## TGGT1_254060 – SAG-related sequence SRS14A, Toxoplasma gondii

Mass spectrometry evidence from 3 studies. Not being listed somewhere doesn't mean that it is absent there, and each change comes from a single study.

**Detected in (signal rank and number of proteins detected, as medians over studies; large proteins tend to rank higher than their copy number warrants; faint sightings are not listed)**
tachyzoites	#2600 of 4800 (2 studies, 2400 to 2700)

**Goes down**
iron depletion (deferoxamine) vs control, in Toxoplasma gondii GT1 tachyzoites purified from infected human foreskin fibroblast cultures: 1.6-fold (n=3)
1% oxygen vs 21% oxygen, in parasites with wild-type TgPRO, in Toxoplasma gondii tachyzoites (RH dKU80 background) complemented with TgPRO, grown in human fibroblasts and isolated: 1.9-fold (n=3)
1% oxygen vs 21% oxygen, in parasites with RNA-binding-deficient TgPRO mutant, in Toxoplasma gondii tachyzoites (RH dKU80 background) complemented with TgPRO, grown in human fibroblasts and isolated: 2-fold (n=3)